**PA3641 – Probable amino acid permease in Pseudomonas aeruginosa**

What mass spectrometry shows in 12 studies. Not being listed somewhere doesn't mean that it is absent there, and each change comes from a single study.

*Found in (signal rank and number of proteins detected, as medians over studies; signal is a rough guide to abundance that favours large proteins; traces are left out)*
- cultured cells (Pseudomonas aeruginosa with Pseudomonas phage WCHPA-P1) — rank 110 of 3400 (1 study)
- intracellular in epithelial cells (Pseudomonas aeruginosa with Homo sapiens) — rank 670 of 4200 (1 study)
- cultured cells (Pseudomonas aeruginosa with Pseudomonas phage phiKZ) — rank 590 of 3000 (2 studies, 500 to 680)
- cultured cells — rank 870 of 3100 (8 studies, middle half 600 to 1100)

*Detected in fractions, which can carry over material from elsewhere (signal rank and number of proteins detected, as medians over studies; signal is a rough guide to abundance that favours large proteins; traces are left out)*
- cultured cells, membranes — rank 75 of 430 (1 study)
- cultured cells, extracellular vesicles — rank 260 of 1500 (2 studies, 160 to 360)

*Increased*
- Pseudomonas aeruginosa clinical isolate LESB58 grown in cation-adjusted Mueller-Hinton broth | carbenicillin (4 h) vs untreated 4 h control | 1.9-fold (n=4)

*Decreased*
- Pseudomonas aeruginosa clinical isolate LESB58 grown in cation-adjusted Mueller-Hinton broth | hydrogen peroxide (2 h) vs untreated 2 h control | 2.1-fold (n=4)